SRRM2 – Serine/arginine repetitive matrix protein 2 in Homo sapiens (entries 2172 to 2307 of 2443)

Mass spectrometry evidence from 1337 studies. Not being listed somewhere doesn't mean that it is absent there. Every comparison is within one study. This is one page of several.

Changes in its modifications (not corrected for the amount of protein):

S910 phosphorylation (Q9UQ35): human foreskin fibroblast HFF-1 cells | monkeypox virus infection (24 h) vs mock | 19× lower (n=5)
S910 phosphorylation (Q9UQ35): human MIA PaCa-2 pancreatic cancer cells | MRTX1257 (24 h) vs DMSO | 2× higher (n=4)
S910 phosphorylation (Q9UQ35): human retinal pigment epithelial cells | USP7 inhibitor (4 h) vs untreated | 1.6× lower (n=2)
S910 phosphorylation (Q9UQ35): human SW837 colorectal cancer cells | MRTX1257 (72 h) vs DMSO | 2.1× higher (n=4)
S912 phosphorylation (Q9UQ35): human 59M ovarian cancer cells | CT45 siRNA vs control siRNA, untreated | 2× higher (n=4)
S912 phosphorylation (Q9UQ35): human foreskin fibroblast HFF-1 cells | monkeypox virus infection (24 h) vs mock | 2.8× lower (n=5)
S912 phosphorylation (Q9UQ35): human RPE-1 retinal pigment epithelial cells | kinase-dead DYRK1A(K188R)-SFB vs wild-type DYRK1A-SFB overexpression | 1.4× higher (n=4)
S912 phosphorylation (Q9UQ35): human SW-480 colorectal adenocarcinoma cells | LB-100 (4 µM, 12 h) vs untreated | 1.9× lower (n=4)
S913 phosphorylation (Q9UQ35): human 59M ovarian cancer cells | CT45 siRNA vs control siRNA, carboplatin | quantified only in siCtrl carboplatin (n=4)
S913 phosphorylation (Q9UQ35): human retinal pigment epithelial cells | USP7 inhibitor (4 h) vs untreated | 1.5× lower (n=2)
S913 phosphorylation (Q9UQ35): human RPE-1 retinal pigment epithelial cells | kinase-dead DYRK1A(K188R)-SFB vs wild-type DYRK1A-SFB overexpression | 1.7× higher (n=4)
S914 phosphorylation (Q9UQ35): human foreskin fibroblast HFF-1 cells | monkeypox virus infection (24 h) vs mock | 1.9× lower (n=5)
S914 phosphorylation (Q9UQ35): human retinal pigment epithelial cells | okadaic acid vs untreated | 1.4× lower (n=3)
S914 phosphorylation (Q9UQ35): human SW-480 colorectal adenocarcinoma cells | LB-100 (4 µM, 12 h) vs untreated | 2.1× lower (n=4)
S931 phosphorylation (Q9UQ35): human 59M ovarian cancer cells | CT45 siRNA vs control siRNA, untreated | 2.9× lower (n=4)
S931 phosphorylation (Q9UQ35): human MIA PaCa-2 pancreatic cancer cells | MRTX1257 (24 h) vs DMSO | 2.8× higher (n=4)
S931 phosphorylation (Q9UQ35): human SW837 colorectal cancer cells | MRTX1257 (72 h) vs DMSO | 1.9× higher (n=4)
S933 phosphorylation (Q9UQ35): human MIA PaCa-2 pancreatic cancer cells | MRTX1257 (24 h) vs DMSO | 3.4× higher (n=4)
S935 phosphorylation (Q9UQ35): human MIA PaCa-2 pancreatic cancer cells | MRTX1257 (24 h) vs DMSO | 2.1× higher (n=4)
S935 phosphorylation (Q9UQ35): human SW837 colorectal cancer cells | MRTX1257 (72 h) vs DMSO | 9.5× higher (n=4)
S937 phosphorylation (Q9UQ35): human NCI-H358 lung cancer cells | MRTX1257 (72 h) vs DMSO | 2.4× higher (n=4)
S937 phosphorylation (Q9UQ35): human SW837 colorectal cancer cells | MRTX1257 (24 h) vs DMSO | 2.1× higher (n=4)
S950 phosphorylation (Q9UQ35): human 59M ovarian cancer cells | CT45 siRNA vs control siRNA, carboplatin | 2.2× higher (n=4)
S950 phosphorylation (Q9UQ35): human cardiac myocytes (HCM) in culture | 10% serum (10 min) vs untreated | 1.5× lower (n=4)
S950 phosphorylation (Q9UQ35): human MIA PaCa-2 cells | 10% serum (10 min) vs untreated | 2.4× lower (n=4)
S950 phosphorylation (Q9UQ35): differentiated human SGBS adipocytes at day 12 | 2 µM rosiglitazone vs solvent control | quantified only in solvent (n=4)
S950 phosphorylation (Q9UQ35): differentiated human SGBS adipocytes at day 12 vs human SGBS preadipocytes | differentiated adipocytes (solvent) vs preadipocytes | 6.9× lower (n=4)
S950 phosphorylation (Q9UQ35): human SW-480 colorectal adenocarcinoma cells | LB-100 (4 µM, 12 h) vs untreated | 1.5× lower (n=4)
S952 phosphorylation (Q9UQ35): human 59M ovarian cancer cells | CT45 siRNA vs control siRNA, carboplatin | 2× higher (n=4)
S952 phosphorylation (Q9UQ35): human DLD-1 cells | 10% serum (10 min) vs untreated | 3.3× lower (n=4)
S952 phosphorylation (Q9UQ35): human OVCAR5 ovarian cancer cells | cisplatin for 24 h vs untreated, V5 control cells | 2.9× higher (n=4)
S952 phosphorylation (Q9UQ35): human OVCAR5 ovarian cancer cells | cisplatin for 24 h vs untreated, V5-CT45 cells | 2.9× higher (n=4)
S952 phosphorylation (Q9UQ35): human retinal pigment epithelial cells | USP7 inhibitor (2 h) vs untreated | 1.9× lower (n=3)
S952 phosphorylation (Q9UQ35): human retinal pigment epithelial cells | USP7 inhibitor (4 h) vs untreated | 2.1× lower (n=2)
S952 phosphorylation (Q9UQ35): human retinal pigment epithelial cells | okadaic acid vs untreated | 1.4× lower (n=3)
S954 phosphorylation (Q9UQ35): human 59M ovarian cancer cells | CT45 siRNA vs control siRNA, carboplatin | 2× higher (n=4)
S954 phosphorylation (Q9UQ35): human DLD-1 cells | 10% serum (10 min) vs untreated | 3.3× lower (n=4)
S954 phosphorylation (Q9UQ35): human MIA PaCa-2 pancreatic cancer cells | MRTX1257 (24 h) vs DMSO | 1.5× higher (n=4)
S954 phosphorylation (Q9UQ35): human MM.1S multiple myeloma cells | z-VAD-FMK added to carfilzomib vs carfilzomib alone | 6.1× lower (n=3)
S954 phosphorylation (Q9UQ35): human OVCAR5 ovarian cancer cells | cisplatin for 24 h vs untreated, V5 control cells | 2.2× higher (n=4)
S954 phosphorylation (Q9UQ35): human OVCAR5 ovarian cancer cells | cisplatin for 24 h vs untreated, V5-CT45 cells | 2.4× higher (n=4)
S954 phosphorylation (Q9UQ35): human retinal pigment epithelial cells | USP7 inhibitor (2 h) vs untreated | 1.9× lower (n=3)
S954 phosphorylation (Q9UQ35): human retinal pigment epithelial cells | USP7 inhibitor (4 h) vs untreated | 2.1× lower (n=2)
S954 phosphorylation (Q9UQ35): human retinal pigment epithelial cells | okadaic acid vs untreated | 1.4× lower (n=3)
S954 phosphorylation (Q9UQ35): human pluripotent stem cells differentiating into cerebral organoids | 4 days vs 0 min of differentiation | 2.6× lower (n=4)
S954 phosphorylation (Q9UQ35): human pluripotent stem cells differentiating into cerebral organoids | 8 days vs 0 min of differentiation | 1.4× lower (n=4)
S954 phosphorylation (Q9UQ35): human SW-480 colorectal adenocarcinoma cells | LB-100 (4 µM, 12 h) vs untreated | 1.5× lower (n=4)
S954 phosphorylation (Q9UQ35): human SW837 colorectal cancer cells | MRTX1257 (24 h) vs DMSO | 1.6× higher (n=4)
S954 phosphorylation (Q9UQ35): human SW837 colorectal cancer cells | MRTX1257 (72 h) vs DMSO | 3.1× higher (n=4)
S970 phosphorylation (Q9UQ35): human OVCAR5 ovarian cancer cells | cisplatin for 24 h vs untreated, V5-CT45 cells | quantified only in CT45 untreated (n=4)
S970 and/or S972 and/or S973 phosphorylation (Q9UQ35): human U2OS cells | SP600125 (10 µM, 48 h) vs DMSO | 1.4× higher (n=3)
S972 phosphorylation (Q9UQ35): human retinal pigment epithelial cells | okadaic acid vs untreated | 1.6× lower (n=3)
S973 phosphorylation (Q9UQ35): human NCI-H358 lung cancer cells | MRTX1257 (24 h) vs DMSO | 2× lower (n=4)
S973 phosphorylation (Q9UQ35): human retinal pigment epithelial cells | USP7 inhibitor (2 h) vs untreated | 1.5× lower (n=3)
S973 phosphorylation (Q9UQ35): human retinal pigment epithelial cells | USP7 inhibitor (4 h) vs untreated | 1.7× lower (n=2)
S973 phosphorylation (Q9UQ35): human retinal pigment epithelial cells | okadaic acid vs untreated | 1.8× lower (n=3)
S973 phosphorylation (Q9UQ35): human pluripotent stem cells differentiating into cerebral organoids | 4 days vs 0 min of differentiation | 1.8× lower (n=4)
S973 phosphorylation (Q9UQ35): human pluripotent stem cells differentiating into cerebral organoids | 8 days vs 0 min of differentiation | 2.2× lower (n=4)
S973 phosphorylation (Q9UQ35): human SW837 colorectal cancer cells | MRTX1257 (72 h) vs DMSO | 2.9× higher (n=4)
S974 phosphorylation (Q9UQ35): human NCI-H358 lung cancer cells | MRTX1257 (24 h) vs DMSO | 1.8× lower (n=4)
S974 phosphorylation (Q9UQ35): human Jurkat T cells | activation for 15 min vs unstimulated | 3.8× higher (n=3)
S990 phosphorylation (Q9UQ35): human 59M ovarian cancer cells | CT45 siRNA vs control siRNA, untreated | 3.1× higher (n=4)
S990 phosphorylation (Q9UQ35): human OVCAR5 ovarian cancer cells | cisplatin for 24 h vs untreated, V5-CT45 cells | 3.5× higher (n=4)
S990 phosphorylation (Q9UQ35): differentiated human SGBS adipocytes at day 12 | 2 µM rosiglitazone vs solvent control | 5.3× lower (n=4)
S992 phosphorylation (Q9UQ35): human HepG2 cells | 10% serum (10 min) vs untreated | 7.1× lower (n=4)
S992 phosphorylation (Q9UQ35): human OVCAR5 ovarian cancer cells | cisplatin for 24 h vs untreated, V5 control cells | 3× higher (n=4)
S992 phosphorylation (Q9UQ35): human retinal pigment epithelial cells | USP7 inhibitor (2 h) vs untreated | 1.3× lower (n=3)
S992 phosphorylation (Q9UQ35): human retinal pigment epithelial cells | okadaic acid vs untreated | 1.5× lower (n=3)
S994 phosphorylation (Q9UQ35): human 59M ovarian cancer cells | CT45 siRNA vs control siRNA, untreated | 4× higher (n=4)
S994 phosphorylation (Q9UQ35): human 59M ovarian cancer cells | CT45 siRNA vs control siRNA, carboplatin | 1.5× higher (n=4)
S994 phosphorylation (Q9UQ35): human cardiac myocytes (HCM) in culture | 10% serum (10 min) vs untreated | 35× lower (n=4)
S994 phosphorylation (Q9UQ35): human retinal pigment epithelial cells | USP7 inhibitor (2 h) vs untreated | 1.4× lower (n=3)
S994 phosphorylation (Q9UQ35): differentiated human SGBS adipocytes at day 12 | 2 µM rosiglitazone vs solvent control | 3.5× lower (n=4)
S994 phosphorylation (Q9UQ35): differentiated human SGBS adipocytes at day 12 vs human SGBS preadipocytes | differentiated adipocytes (solvent) vs preadipocytes | 1.9× lower (n=4)
T1003 phosphorylation (Q9UQ35): human H1975 lung adenocarcinoma cells | osimertinib-resistant AZR3 vs sensitive parental, both treated with 50 nM osimertinib for 1 h | 2× lower (n=3)
T1003 phosphorylation (Q9UQ35): human H1975 lung adenocarcinoma cells | osimertinib-resistant AZR4 vs sensitive parental, both treated with 50 nM osimertinib for 1 h | 1.8× lower (n=3)
T1003 phosphorylation (Q9UQ35): human RPE1 epithelial cells | DYRK1B-SFB overexpression (doxycycline, 36 h) vs DYRK1B control line | 1.8× lower (n=2)
T1003 phosphorylation (Q9UQ35): human SW-480 colorectal adenocarcinoma cells | LB-100 (4 µM, 12 h) vs untreated | 1.6× lower (n=4)
T1043 phosphorylation (Q9UQ35): human OVCAR5 ovarian cancer cells | cisplatin for 24 h vs untreated, V5-CT45 cells | 2.3× lower (n=4)
T1043 phosphorylation (Q9UQ35): human retinal pigment epithelial cells | USP7 inhibitor (2 h) vs untreated | 1.4× lower (n=3)
T1043 phosphorylation (Q9UQ35): human retinal pigment epithelial cells | USP7 inhibitor (4 h) vs untreated | 1.6× lower (n=2)
T1043 phosphorylation (Q9UQ35): human retinal pigment epithelial cells | okadaic acid vs untreated | 1.3× lower (n=3)
T1043 phosphorylation (Q9UQ35): differentiated human SGBS adipocytes at day 12 | 2 µM rosiglitazone vs solvent control | 4.3× lower (n=4)
T1043 phosphorylation (Q9UQ35): differentiated human SGBS adipocytes at day 12 vs human SGBS preadipocytes | differentiated adipocytes (solvent) vs preadipocytes | 3.7× lower (n=4)
T1063 phosphorylation (Q9UQ35): human retinal pigment epithelial cells | okadaic acid vs untreated | 1.5× lower (n=3)
T1071 phosphorylation (Q9UQ35): human retinal pigment epithelial cells | okadaic acid vs untreated | 1.4× lower (n=3)
T1106 phosphorylation (Q9UQ35): human ACHN kidney cancer cells with RICTOR shRNA vs human ACHN kidney cancer cells with scrambled shRNA | RICTOR shRNA vs scrambled shRNA, both after ionizing irradiation | 14× higher (n=4)
T1106 phosphorylation (Q9UQ35): differentiated human SGBS adipocytes at day 12 vs human SGBS preadipocytes | differentiated adipocytes (solvent) vs preadipocytes | 2.7× lower (n=4)
T111 phosphorylation (Q9UQ35): human BL-2 Burkitt lymphoma cells | 30 min anti-IgM stimulation vs unstimulated, both with DMSO solvent | 1.7× lower (n=2)
T111 phosphorylation (Q9UQ35): human HCT116 cells | Salmonella infection (30 min) vs uninfected | 2.1× lower (n=3)
T111 phosphorylation (Q9UQ35): human HCT116 cells | Salmonella infection for 2 h vs 30 min | 1.7× higher (n=3)
T111 phosphorylation (Q9UQ35): human PANC-1 pancreatic carcinoma cells | vvDD-IL2 vaccinia virus infection vs mock | 1.7× lower (n=4)
T111 phosphorylation (Q9UQ35): human SW-480 colorectal adenocarcinoma cells | LB-100 (4 µM, 12 h) vs untreated | 1.5× higher (n=4)
T1177 phosphorylation (Q9UQ35): human ACHN kidney cancer cells with RICTOR shRNA vs human ACHN kidney cancer cells with scrambled shRNA | RICTOR shRNA vs scrambled shRNA, both not irradiated | 2.8× higher (n=4)
T1177 phosphorylation (Q9UQ35): human foreskin fibroblast HFF-1 cells | monkeypox virus infection (24 h) vs mock | 3.2× higher (n=5)
T1177 phosphorylation (Q9UQ35): differentiated human SGBS adipocytes at day 12 | 2 µM rosiglitazone vs solvent control | 15× higher (n=4)
T1177 phosphorylation (Q9UQ35): differentiated human SGBS adipocytes at day 12 vs human SGBS preadipocytes | differentiated adipocytes (solvent) vs preadipocytes | 33× lower (n=4)
T1208 phosphorylation (Q9UQ35): human Jurkat T cells | activation for 6 h vs unstimulated | 1.8× lower (n=3)
T1231 phosphorylation (Q9UQ35): human OVCAR5 ovarian cancer cells | cisplatin for 24 h vs untreated, V5-CT45 cells | 3.4× higher (n=4)
T1413 phosphorylation (Q9UQ35): mononuclear cells from acute myeloid leukemia patient blood, snap-frozen | overnight delay vs direct processing, both snap-frozen | 2.2× lower (n=2)
T1434 phosphorylation (Q9UQ35): human Jurkat T cells | activation for 6 h vs unstimulated | 1.9× higher (n=3)
T1434 phosphorylation (Q9UQ35): human MIA PaCa-2 pancreatic cancer cells | MRTX1257 (24 h) vs DMSO | 1.4× lower (n=4)
T1434 phosphorylation (Q9UQ35): human RPE-1 retinal pigment epithelial cells | kinase-dead DYRK1A(K188R)-SFB vs wild-type DYRK1A-SFB overexpression | 1.7× higher (n=4)
T1453 phosphorylation (Q9UQ35): human OVCAR5 ovarian cancer cells | cisplatin for 24 h vs untreated, V5 control cells | 3.3× higher (n=4)
T1453 phosphorylation (Q9UQ35): human OVCAR5 ovarian cancer cells | cisplatin for 24 h vs untreated, V5-CT45 cells | 5.1× higher (n=4)
T1453 phosphorylation (Q9UQ35): human PANC-1 pancreatic carcinoma cells | vvDD-IL2 vaccinia virus infection vs mock | 1.4× lower (n=4)
T1453 phosphorylation (Q9UQ35): human retinal pigment epithelial cells | okadaic acid vs untreated | 1.4× lower (n=3)
T1453 phosphorylation (Q9UQ35): human SW837 colorectal cancer cells | MRTX1257 (24 h) vs DMSO | 1.3× higher (n=4)
T1453 phosphorylation (Q9UQ35): human SW837 colorectal cancer cells | MRTX1257 (72 h) vs DMSO | 2× higher (n=4)
T1453 and/or S1458 phosphorylation (Q9UQ35): differentiated human SGBS adipocytes at day 12 vs human SGBS preadipocytes | differentiated adipocytes (solvent) vs preadipocytes | 1.9× lower (n=4)
T1472 phosphorylation (Q9UQ35): human MCF-7 breast cancer cells | FGF4 (1 h) vs untreated | 1.8× lower (n=3)
T1492 phosphorylation (Q9UQ35): human MIA PaCa-2 pancreatic cancer cells | MRTX1257 (24 h) vs DMSO | 1.4× lower (n=4)
T1492 phosphorylation (Q9UQ35): differentiated human SGBS adipocytes at day 12 vs human SGBS preadipocytes | differentiated adipocytes (solvent) vs preadipocytes | quantified only in preadipocytes (n=4)
T1511 phosphorylation (Q9UQ35): human SW837 colorectal cancer cells | MRTX1257 (72 h) vs DMSO | 1.8× higher (n=4)
T1531 phosphorylation (Q9UQ35): human Jurkat T cells | activation for 6 h vs unstimulated | 1.8× higher (n=3)
T1531 phosphorylation (Q9UQ35): human MIA PaCa-2 pancreatic cancer cells | MRTX1257 (24 h) vs DMSO | 1.3× lower (n=4)
T1531 phosphorylation (Q9UQ35): differentiated human SGBS adipocytes at day 12 | 2 µM rosiglitazone vs solvent control | quantified only in solvent (n=4)
T1531 phosphorylation (Q9UQ35): differentiated human SGBS adipocytes at day 12 vs human SGBS preadipocytes | differentiated adipocytes (solvent) vs preadipocytes | 19× lower (n=4)
T1531 phosphorylation (Q9UQ35): human skin-derived mast cells cultured from skin | SCF (8 min) vs untreated | 14× lower (n=3)
T1531 phosphorylation (Q9UQ35): human skin-derived mast cells cultured from skin | SCF (30 min) vs untreated | 21× lower (n=3)
T1531 phosphorylation (Q9UQ35): human skin-derived mast cells cultured from foreskin tissue | SCF (8 min) vs untreated | 14× lower (n=3)
T1531 phosphorylation (Q9UQ35): human skin-derived mast cells cultured from foreskin tissue | SCF (30 min) vs untreated | 21× lower (n=3)
T1531 and/or S1537 phosphorylation (Q9UQ35): human iPSC-derived alveolar epithelial type 2 cells carrying doxycycline-inducible KRAS G12D | doxycycline-induced KRAS G12D vs vehicle | 1.5× higher (n=4)
T1844 phosphorylation (Q9UQ35): human MM.1S multiple myeloma cells | z-VAD-FMK added to carfilzomib vs carfilzomib alone | 1.8× lower (n=3)
T1844 phosphorylation (Q9UQ35): human SW837 colorectal cancer cells | MRTX1257 (24 h) vs DMSO | 2.2× higher (n=4)
T1844 phosphorylation (Q9UQ35): human SW837 colorectal cancer cells | MRTX1257 (72 h) vs DMSO | 4× higher (n=4)
T1844 and/or S1848 phosphorylation (Q9UQ35): human RPE-1 retinal pigment epithelial cells | DYRK1A(WT)-SFB overexpression vs parental | 1.3× higher (n=4)
T1844 and/or S1848 phosphorylation (Q9UQ35): human RPE-1 retinal pigment epithelial cells | kinase-dead DYRK1A(K188R)-SFB vs wild-type DYRK1A-SFB overexpression | 1.4× lower (n=4)
T1856 phosphorylation (Q9UQ35): human coronary artery endothelial cells in culture | VEGFA (5 min) vs untreated | quantified only in VEGFA 5 min (n=4)
T1856 phosphorylation (Q9UQ35): differentiated human SGBS adipocytes at day 12 | 2 µM rosiglitazone vs solvent control | 2× lower (n=4)
T1856 phosphorylation (Q9UQ35): human U2OS osteosarcoma cells | ionizing irradiation vs untreated, RNA-Bee lysis | 1.6× higher (n=3)
T1880 phosphorylation (Q9UQ35): human retinal pigment epithelial cells | okadaic acid vs untreated | 1.3× lower (n=3)
T1892 phosphorylation (Q9UQ35): human 59M ovarian cancer cells | CT45 siRNA vs control siRNA, carboplatin | 1.9× higher (n=4)
T1892 phosphorylation (Q9UQ35): human pluripotent stem cells differentiating into cerebral organoids | 4 days vs 0 min of differentiation | 1.4× lower (n=4)
T1892 phosphorylation (Q9UQ35): human pluripotent stem cells differentiating into cerebral organoids | 8 days vs 0 min of differentiation | 1.3× lower (n=4)
T1927 phosphorylation (Q9UQ35): human MM.1S multiple myeloma cells | z-VAD-FMK added to carfilzomib vs carfilzomib alone | 3.2× lower (n=3)